# MARCKSL1 (Uncharacterized protein), Gallus gallus

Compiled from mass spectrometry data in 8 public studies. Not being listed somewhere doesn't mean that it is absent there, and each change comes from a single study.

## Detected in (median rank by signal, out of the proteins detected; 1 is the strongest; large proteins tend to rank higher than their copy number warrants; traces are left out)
- brain: rank 170 of 6300 (1 study)
- midbrain: rank 330 of 5800 (1 study)
- skeletal muscle: rank 480 of 1000 (1 study)
- chondrogenic micromass culture: rank 1800 of 5900 (1 study)
- liver: rank 1600 of 3300 (2 studies, 710 to 2400)
- bursa of Fabricius (Gallus gallus with Reticuloendotheliosis virus): rank 2200 of 5600 (1 study)

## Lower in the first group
- day 15 vs day 1 of chondrogenic culture [chondrogenic micromass cultures from chicken embryonic limb bud chondroprogenitor cells]: 4.6-fold (n=3)
- day 6 vs day 1 of chondrogenic culture [chondrogenic micromass cultures from chicken embryonic limb bud chondroprogenitor cells]: 2.2-fold (n=3)

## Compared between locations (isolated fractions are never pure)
- migrasomes (collagen) vs cell body [Gallus gallus embryo cells]: 2.5-fold higher (n=3)

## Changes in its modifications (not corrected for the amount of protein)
- S118 phosphorylation (Q5ZKS0): 4 h incubation at 37.8 °C vs diapause [chicken embryos (blastoderm)]: 2.1-fold lower (n=3)
- S129+S132 phosphorylation (Q5ZKS0): 4 h incubation at 37.8 °C vs diapause [chicken embryos (blastoderm)]: 1.5-fold lower (n=3)
- S129+S132+S133 phosphorylation (Q5ZKS0): diapause (cold storage at 16 °C for about a week) vs fresh [chicken embryos (blastoderm)]: 1.4-fold lower (n=3)
- S133 phosphorylation (Q5ZKS0): cold storage at 16 °C for 1 day vs fresh [chicken embryos (blastoderm)]: 1.4-fold higher (n=3)
- S133 phosphorylation (Q5ZKS0): diapause (cold storage at 16 °C for about a week) vs fresh [chicken embryos (blastoderm)]: 1.7-fold higher (n=3)
- S133 phosphorylation (Q5ZKS0): 4 h incubation at 37.8 °C vs diapause [chicken embryos (blastoderm)]: 2.1-fold lower (n=3)
- S14 phosphorylation (Q5ZKS0): 4 h incubation at 37.8 °C vs diapause [chicken embryos (blastoderm)]: 1.5-fold lower (n=3)
- S165 phosphorylation (Q5ZKS0): 4 h incubation at 37.8 °C vs diapause [chicken embryos (blastoderm)]: 1.4-fold lower (n=3)